Proteins of human white blood cells from red-cell-lysed peripheral blood of adults receiving hepatitis B vaccine [1-291 of 582]

Healthy adults were immunized with a hepatitis B vaccine, and blood was drawn before vaccination and at several time points afterwards. White blood cells were collected by lysing red cells in heparinized whole blood and pelleting the remaining cells, and their proteins were analysed by dimethyl-labelling mass spectrometry. All time points are combined here, giving an overall picture of circulating leukocyte proteins.

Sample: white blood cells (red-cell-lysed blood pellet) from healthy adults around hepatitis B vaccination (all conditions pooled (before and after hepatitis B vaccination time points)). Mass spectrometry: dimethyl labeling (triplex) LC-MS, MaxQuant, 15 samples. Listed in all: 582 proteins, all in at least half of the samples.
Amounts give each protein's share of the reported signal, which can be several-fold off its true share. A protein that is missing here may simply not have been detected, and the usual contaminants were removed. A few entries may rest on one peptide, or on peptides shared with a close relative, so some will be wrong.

rank	gene	description	share (%)	seen_in
1	S100A9	Protein S100-A9	13	15/15
2	ACTG1	Actin, cytoplasmic 2	7.9	12/15
3	PFN1	Profilin-1	2.3	15/15
4	H2BC12/H2BC18/H2BC21/…	Histone H2B type 1-K	2.2	15/15
5	ACTB	Actin, cytoplasmic 1	1.9	12/15
6	LTF	Lactotransferrin	1.9	15/15
7	MPO	Myeloperoxidase	1.7	15/15
8	TLN1/TLN2	Talin-1	1.7	15/15
9	LCP1/PLS3/PLS1	Plastin-2	1.5	15/15
10	FLNA/FLNC	Filamin-A	1.4	15/15
11	VIM/DES/PRPH/…	Vimentin	1.4	15/15
12	CFL1/CFL2	Cofilin-1	1	15/15
13	ANXA1	Annexin A1	0.85	15/15
14	H4C1	Histone H4	0.83	15/15
15	S100A8	Protein S100-A8	0.83	15/15
16	ENO1	Alpha-enolase	0.82	15/15
17	PPIA/PPIAL4H/PPIAL4C/…	Peptidyl-prolyl cis-trans isomerase A	0.8	15/15
18	YWHAZ	14-3-3 protein zeta/delta	0.72	15/15
19	LCN2	Neutrophil gelatinase-associated lipocalin	0.68	15/15
20	PRTN3	Myeloblastin	0.61	15/15
21	ALDOA	Fructose-bisphosphate aldolase A	0.6	15/15
22	MMP9	Matrix metalloproteinase-9	0.6	15/15
23	CAP1	Adenylyl cyclase-associated protein 1	0.57	15/15
24	S100A12	Protein S100-A12	0.57	15/15
25	GAPDH	Glyceraldehyde-3-phosphate dehydrogenase	0.56	15/15
26	RNASE2	Non-secretory ribonuclease	0.55	15/15
27	MYL6/MYL6B	Myosin light polypeptide 6	0.52	15/15
28	S100A11	Protein S100-A11	0.48	15/15
29	TUBA1B	Tubulin alpha-1B chain	0.45	15/15
30	ARHGDIB	Rho GDP-dissociation inhibitor 2	0.44	15/15
31	PRDX5	Peroxiredoxin-5, mitochondrial	0.4	15/15
32	CAT	Catalase	0.4	15/15
33	ANXA3	Annexin A3	0.38	15/15
34	TPI1	Triosephosphate isomerase	0.37	15/15
35	PGK1	Phosphoglycerate kinase 1	0.37	15/15
36	RNASE3	Eosinophil cationic protein	0.35	15/15
37	CLIC1	Chloride intracellular channel protein 1	0.35	15/15
38	MYH9	Myosin-9	0.34	15/15
39	PRDX2	Peroxiredoxin-2	0.34	15/15
40	ANXA6	Annexin A6	0.34	15/15
41	ITGB2	Integrin beta-2	0.33	15/15
42	ACTC1/ACTA1/ACTG2/…	Actin, alpha cardiac muscle 1	0.32	15/15
43	SH3BGRL3	SH3 domain-binding glutamic acid-rich-like protein 3	0.32	15/15
44	GSTP1	Glutathione S-transferase P	0.27	15/15
45	TPM3	Tropomyosin alpha-3 chain	0.26	15/15
46	MMP8	Neutrophil collagenase	0.26	15/15
47	TUBB	Tubulin beta chain	0.25	15/15
48	MYL12A/MYL12B	Myosin regulatory light chain 12A	0.24	10/15
49	TAGLN2	Transgelin-2	0.23	15/15
50	VCL	Vinculin	0.23	15/15
51	PKM	Pyruvate kinase PKM	0.22	15/15
52	LDHA	L-lactate dehydrogenase A chain	0.21	15/15
53	YWHAB	14-3-3 protein beta/alpha	0.2	15/15
54	ANXA5	Annexin A5	0.2	15/15
55	TPM4	Tropomyosin alpha-4 chain	0.2	15/15
56	HNRNPK	Heterogeneous nuclear ribonucleoprotein K	0.19	15/15
57	PGAM1/PGAM4/PGAM2	Phosphoglycerate mutase 1	0.19	15/15
58	LYZ	Lysozyme C	0.18	15/15
59	CTSG	Cathepsin G	0.18	14/15
60	SERPINA1	Alpha-1-antitrypsin	0.18	15/15
61	TUBB4B/TUBB4A/TUBB2A/…	Tubulin beta-4B chain	0.18	14/15
62	GCA	Grancalcin	0.17	15/15
63	ACTN1	Alpha-actinin-1	0.17	15/15
64	ITGA2B	Integrin alpha-IIb	0.17	15/15
65	PARK7	Parkinson disease protein 7	0.16	15/15
66	HSPA1A/HSPA6	Heat shock 70 kDa protein 1A	0.15	15/15
67	CAPZA1	F-actin-capping protein subunit alpha-1	0.15	15/15
68	CYBB	NADPH oxidase 2	0.14	15/15
69	ITGAM/ITGAX	Integrin alpha-M	0.14	15/15
70	RAC2	Ras-related C3 botulinum toxin substrate 2	0.14	15/15
71	ARPC3	Actin-related protein 2/3 complex subunit 3	0.14	15/15
72	GSN	Gelsolin	0.14	15/15
73	P4HB	Protein disulfide-isomerase	0.14	15/15
74	SERPINB1/SERPINI2	Leukocyte elastase inhibitor	0.13	15/15
75	HSP90AA1	Heat shock protein HSP 90-alpha	0.13	15/15
76	MNDA	Myeloid cell nuclear differentiation antigen	0.13	15/15
77	GPI	Glucose-6-phosphate isomerase	0.12	15/15
78	FGG	Fibrinogen gamma chain	0.12	15/15
79	THBS1/THBS3	Thrombospondin-1	0.12	15/15
80	ANXA11	Annexin A11	0.12	15/15
81	TKT	Transketolase	0.12	15/15
82	YWHAE/SFN	14-3-3 protein epsilon	0.11	15/15
83	AZU1	Azurocidin	0.11	15/15
84	NCF1	Neutrophil cytosol factor 1	0.11	15/15
85	NPM1	Nucleophosmin	0.11	15/15
86	ATP5F1B	ATP synthase F(1) complex subunit beta, mitochondrial	0.11	15/15
87	STMN1	Stathmin	0.11	15/15
88	PNP	Purine nucleoside phosphorylase	0.11	15/15
89	PSME1	Proteasome activator complex subunit 1	0.11	15/15
90	SOD1	Superoxide dismutase [Cu-Zn]	0.11	15/15
91	ANXA4	Annexin A4	0.11	15/15
92	PGLYRP1	Peptidoglycan recognition protein 1	0.1	13/15
93	PF4/PF4V1	Platelet factor 4	0.1	15/15
94	TXN	Thioredoxin	0.1	15/15
95	PADI4	Protein-arginine deiminase type-4	0.098	15/15
96	PCBP1	Poly(rC)-binding protein 1	0.097	15/15
97	ACTR3	Actin-related protein 3	0.097	15/15
98	HP	Haptoglobin	0.097	15/15
99	CDA	Cytidine deaminase	0.096	15/15
100	PGLS	6-phosphogluconolactonase	0.095	15/15
101	MTPN	Myotrophin	0.094	14/15
102	HINT1	Adenosine 5'-monophosphoramidase HINT1	0.094	15/15
103	CEACAM8	Cell adhesion molecule CEACAM8	0.093	15/15
104	CORO1A	Coronin-1A	0.093	15/15
105	HNRNPA2B1	Heterogeneous nuclear ribonucleoproteins A2/B1	0.093	15/15
106	FGA	Fibrinogen alpha chain	0.093	15/15
107	ALDOC	Fructose-bisphosphate aldolase C	0.092	15/15
108	TALDO1	Transaldolase	0.09	15/15
109	OSTF1	Osteoclast-stimulating factor 1	0.089	15/15
110	COTL1	Coactosin-like protein	0.086	15/15
111	CYRIB	CYFIP-related Rac1 interactor B	0.086	15/15
112	UBA52	Ubiquitin-ribosomal protein eL40 fusion protein	0.086	14/15
113	PDIA3	Protein disulfide-isomerase A3	0.085	15/15
114	FERMT3	Fermitin family homolog 3	0.084	15/15
115	CALR	Calreticulin	0.084	15/15
116	RAP1B/RAP1A	Ras-related protein Rap-1b	0.083	15/15
117	AHNAK	Neuroblast differentiation-associated protein AHNAK	0.081	10/15
118	PLEK	Pleckstrin	0.08	15/15
119	FTL	Ferritin light chain	0.078	14/15
120	LDHB	L-lactate dehydrogenase B chain	0.078	15/15
121	RAB1B/RAB13/RAB15	Ras-related protein Rab-1B	0.075	15/15
122	HNRNPH1	Heterogeneous nuclear ribonucleoprotein H	0.075	15/15
123	CA2	Carbonic anhydrase 2	0.075	15/15
124	CDC42	Cell division control protein 42 homolog	0.074	15/15
125	STOM	Stomatin	0.072	15/15
126	S100A4	Protein S100-A4	0.069	15/15
127	MACROH2A1	Core histone macro-H2A.1	0.069	15/15
128	MDH2	Malate dehydrogenase, mitochondrial	0.069	15/15
129	GLRX	Glutaredoxin-1	0.068	15/15
130	CANX	Calnexin	0.068	14/15
131	S100P	Protein S100-P	0.066	15/15
132	CAPG	Macrophage-capping protein	0.066	15/15
133	PYCARD	Apoptosis-associated speck-like protein containing a CARD	0.065	15/15
134	EEF1A1/EEF1A2	Elongation factor 1-alpha 1	0.063	15/15
135	ARG1	Arginase-1	0.063	15/15
136	RSU1	Ras suppressor protein 1	0.063	15/15
137	DBNL	Drebrin-like protein	0.062	14/15
138	YWHAH	14-3-3 protein eta	0.062	15/15
139	HSPA8/HSPA2	Heat shock cognate 71 kDa protein	0.062	15/15
140	MSN/RDX	Moesin	0.06	15/15
141	TUBA4A	Tubulin alpha-4A chain	0.06	15/15
142	PRDX3	Thioredoxin-dependent peroxide reductase, mitochondrial	0.058	15/15
143	CLC	Galectin-10	0.057	15/15
144	ERP29	Endoplasmic reticulum resident protein 29	0.057	15/15
145	RAB7A	Ras-related protein Rab-7a	0.057	15/15
146	LMNB1	Lamin-B1	0.056	15/15
147	HNRNPA1/HNRNPA1L2	Heterogeneous nuclear ribonucleoprotein A1	0.056	10/15
148	IQGAP1	Ras GTPase-activating-like protein IQGAP1	0.052	15/15
149	BST1	ADP-ribosyl cyclase/cyclic ADP-ribose hydrolase 2	0.052	15/15
150	FCGR3B	Low affinity immunoglobulin gamma Fc region receptor III-B	0.052	12/15
151	PTPN6	Tyrosine-protein phosphatase non-receptor type 6	0.051	15/15
152	WIPF1	WAS/WASL-interacting protein family member 1	0.051	15/15
153	ARPC5	Actin-related protein 2/3 complex subunit 5	0.05	14/15
154	LTA4H	Leukotriene A-4 hydrolase	0.05	15/15
155	YWHAQ	14-3-3 protein theta	0.05	15/15
156	PGD	6-phosphogluconate dehydrogenase, decarboxylating	0.049	15/15
157	FGB	Fibrinogen beta chain	0.049	14/15
158	NAMPT	Nicotinamide phosphoribosyltransferase	0.049	15/15
159	HSP90B1	Endoplasmin	0.048	15/15
160	H2AC20/H2AC18/H2AC12/…	Histone H2A type 2-C	0.048	15/15
161	G6PD	Glucose-6-phosphate 1-dehydrogenase	0.047	14/15
162	SOD2	Superoxide dismutase [Mn], mitochondrial	0.047	15/15
163	PSME2	Proteasome activator complex subunit 2	0.047	15/15
164	TYMP	Thymidine phosphorylase	0.047	15/15
165	ARHGDIA	Rho GDP-dissociation inhibitor 1	0.046	12/15
166	ENO2/ENO3	Gamma-enolase	0.046	10/15
167	ORM1	Alpha-1-acid glycoprotein 1	0.043	14/15
168	CALM2/CALML3	Calmodulin-2	0.043	11/15
169	EEF2	Elongation factor 2	0.043	15/15
170	EEF1B2	Elongation factor 1-beta	0.043	15/15
171	PRDX6	Peroxiredoxin-6	0.042	15/15
172	BPI	Bactericidal permeability-increasing protein	0.042	15/15
173	CTSC	Dipeptidyl peptidase 1	0.04	15/15
174	WDR1	WD repeat-containing protein 1	0.04	15/15
175	ZYX	Zyxin	0.04	15/15
176	HSPA5	Endoplasmic reticulum chaperone BiP	0.04	15/15
177	VASP	Vasodilator-stimulated phosphoprotein	0.04	15/15
178	ARHGAP1	Rho GTPase-activating protein 1	0.039	15/15
179	XRCC6	X-ray repair cross-complementing protein 6	0.039	15/15
180	RAB11B/RAB11A	Ras-related protein Rab-11B	0.038	15/15
181	NCF2	Neutrophil cytosol factor 2	0.038	15/15
182	CNN2	Calponin-2	0.037	14/15
183	ARPC2	Actin-related protein 2/3 complex subunit 2	0.037	15/15
184	HNRNPC	Heterogeneous nuclear ribonucleoproteins C1/C2	0.037	14/15
185	PPP2R1A	Serine/threonine-protein phosphatase 2A 65 kDa regulatory subunit A alpha isoform	0.036	15/15
186	HNRNPU	Heterogeneous nuclear ribonucleoprotein U	0.036	11/15
187	HNRNPD	Heterogeneous nuclear ribonucleoprotein D0	0.036	14/15
188	BLVRB	Flavin reductase (NADPH)	0.035	14/15
189	KPNB1	Importin subunit beta-1	0.035	15/15
190	PCBP2/PCBP3	Poly(rC)-binding protein 2	0.035	14/15
191	UNC13D	Protein unc-13 homolog D	0.034	14/15
192	EIF5A/EIF5AL1/EIF5A2	Eukaryotic translation initiation factor 5A-1	0.034	9/15
193	TWF2	Twinfilin-2	0.033	15/15
194	GDI2	Rab GDP dissociation inhibitor beta	0.032	15/15
195	HNRNPH3	Heterogeneous nuclear ribonucleoprotein H3	0.032	14/15
196	RPLP1	Large ribosomal subunit protein P1	0.031	15/15
197	TUBB1	Tubulin beta-1 chain	0.031	15/15
198	VAT1	Synaptic vesicle membrane protein VAT-1 homolog	0.03	14/15
199	ILK	Scaffold protein ILK	0.03	14/15
200	HCLS1	Hematopoietic lineage cell-specific protein	0.029	14/15
201	SERPINB10	Serpin B10	0.029	13/15
202	SUN2	SUN domain-containing protein 2	0.029	15/15
203	PPIB	Peptidyl-prolyl cis-trans isomerase B	0.028	15/15
204	DIAPH1	Protein diaphanous homolog 1	0.028	14/15
205	APOA1	Apolipoprotein A-I	0.028	14/15
206	SH3BGRL	Adapter SH3BGRL	0.028	11/15
207	APRT	Adenine phosphoribosyltransferase	0.027	14/15
208	ARF1/ARF3/ARF5/…	ADP-ribosylation factor 1	0.027	10/15
209	LGALS1	Galectin-1	0.027	14/15
210	IL16	Pro-interleukin-16	0.026	15/15
211	UGP2	UTP--glucose-1-phosphate uridylyltransferase	0.026	15/15
212	GSTO1	Glutathione S-transferase omega-1	0.026	13/15
213	TOR1AIP1	Torsin-1A-interacting protein 1	0.025	15/15
214	RAB31/RAB22A	Ras-related protein Rab-31	0.025	15/15
215	CHIT1	Chitotriosidase-1	0.025	14/15
216	GNAI2/GNAI3/GNAI1/…	Guanine nucleotide-binding protein G(i) subunit alpha-2	0.025	11/15
217	PDIA6	Protein disulfide-isomerase A6	0.025	15/15
218	GMFG	Glia maturation factor gamma	0.025	12/15
219	RPLP2	Large ribosomal subunit protein P2	0.025	15/15
220	SUB1	Activated RNA polymerase II transcriptional coactivator p15	0.025	13/15
221	VNN2	Pantetheine hydrolase VNN2	0.025	15/15
222	ANP32B	Acidic leucine-rich nuclear phosphoprotein 32 family member B	0.025	14/15
223	AK2	Adenylate kinase 2, mitochondrial	0.024	15/15
224	RETN	Resistin	0.024	9/15
225	PSMA5	Proteasome subunit alpha type-5	0.024	10/15
226	ARPC4	Actin-related protein 2/3 complex subunit 4	0.024	14/15
227	EEF1D	Elongation factor 1-delta	0.024	14/15
228	ANXA7	Annexin A7	0.023	13/15
229	PDCD6IP	Programmed cell death 6-interacting protein	0.023	15/15
230	HDGF	Hepatoma-derived growth factor	0.023	14/15
231	MMRN1	Multimerin-1	0.023	15/15
232	STK4	Serine/threonine-protein kinase 4	0.023	15/15
233	EFHD2/EFHD1	EF-hand domain-containing protein D2	0.023	15/15
234	CAVIN2	Caveolae-associated protein 2	0.023	15/15
235	PEBP1	Phosphatidylethanolamine-binding protein 1	0.022	9/15
236	TTR	Transthyretin	0.022	14/15
237	PLIN3	Perilipin-3	0.022	13/15
238	HSPA9	Stress-70 protein, mitochondrial	0.022	15/15
239	STIP1	Stress-induced-phosphoprotein 1	0.021	15/15
240	HSPD1	60 kDa heat shock protein, mitochondrial	0.021	15/15
241	GP9	Platelet glycoprotein IX	0.021	13/15
242	ITGB3	Integrin beta-3	0.021	15/15
243	ANXA2	Annexin A2	0.021	13/15
244	LAMP2	Lysosome-associated membrane glycoprotein 2	0.021	15/15
245	HSPB1	Heat shock protein beta-1	0.021	13/15
246	ACTN4/SPTBN4	Alpha-actinin-4	0.021	15/15
247	CAPNS1	Calpain small subunit 1	0.021	10/15
248	CCT2	T-complex protein 1 subunit beta	0.021	15/15
249	ETFA	Electron transfer flavoprotein subunit alpha, mitochondrial	0.021	13/15
250	UBA1	Ubiquitin-like modifier-activating enzyme 1	0.02	15/15
251	LAMTOR5	Ragulator complex protein LAMTOR5	0.02	14/15
252	HNRNPL	Heterogeneous nuclear ribonucleoprotein L	0.02	15/15
253	DBI	Acyl-CoA-binding protein	0.02	9/15
254	NAP1L1	Nucleosome assembly protein 1-like 1	0.02	14/15
255	GLO1	Lactoylglutathione lyase	0.02	13/15
256	ABRACL	Costars family protein ABRACL	0.019	14/15
257	HP1BP3	Heterochromatin protein 1-binding protein 3	0.019	12/15
258	CAPZB	F-actin-capping protein subunit beta	0.019	15/15
259	SET/SETSIP	Protein SET	0.019	10/15
260	TMOD3	Tropomodulin-3	0.019	14/15
261	PTBP1	Polypyrimidine tract-binding protein 1	0.019	15/15
262	MAPRE2	Microtubule-associated protein RP/EB family member 2	0.019	12/15
263	FBP1	Fructose-1,6-bisphosphatase 1	0.019	14/15
264	YWHAG	14-3-3 protein gamma	0.019	15/15
265	SPTB	Spectrin beta chain, erythrocytic	0.019	12/15
266	ANP32A/ANP32D/ANP32CP	Acidic leucine-rich nuclear phosphoprotein 32 family member A	0.019	15/15
267	TPP1	Tripeptidyl-peptidase 1	0.019	12/15
268	RAB10	Ras-related protein Rab-10	0.019	15/15
269	VCP	Transitional endoplasmic reticulum ATPase	0.019	15/15
270	FCGR3A	Low affinity immunoglobulin gamma Fc region receptor III-A	0.018	10/15
271	WARS1	Tryptophan--tRNA ligase, cytoplasmic	0.018	13/15
272	CD44	CD44 antigen	0.018	13/15
273	MYO1F/MYO1E	Unconventional myosin-If	0.018	15/15
274	ACTR2	Actin-related protein 2	0.018	13/15
275	GNG2	Guanine nucleotide-binding protein G(I)/G(S)/G(O) subunit gamma-2	0.018	10/15
276	APEX1	DNA repair nuclease/redox regulator APEX1	0.018	13/15
277	TOLLIP	Toll-interacting protein	0.017	13/15
278	LSP1	Lymphocyte-specific protein 1	0.017	10/15
279	COX7A2	Cytochrome c oxidase subunit 7A2, mitochondrial	0.017	11/15
280	WAS	Actin nucleation-promoting factor WAS	0.017	10/15
281	DCTN2	Dynactin subunit 2	0.017	14/15
282	FMNL1	Formin-like protein 1	0.017	15/15
283	TCN1	Transcobalamin-1	0.017	13/15
284	PCMT1	Protein-L-isoaspartate(D-aspartate) O-methyltransferase	0.017	15/15
285	SYNCRIP	Heterogeneous nuclear ribonucleoprotein Q	0.016	15/15
286	NCF4	Neutrophil cytosol factor 4	0.016	14/15
287	TMPO	Lamina-associated polypeptide 2, isoform alpha	0.016	14/15
288	GP5	Platelet glycoprotein V	0.016	14/15
289	PRCP	Lysosomal Pro-X carboxypeptidase	0.016	14/15
290	TPT1	Translationally-controlled tumor protein	0.016	10/15
291	RPSA	Small ribosomal subunit protein uS2	0.016	11/15

Neutrophil and granule proteins rank high, including S100A8, S100A9, S100A12, lactotransferrin, myeloperoxidase, myeloblastin, lipocalin-2 and MMP9. These fit the predominance of neutrophils among blood leukocytes.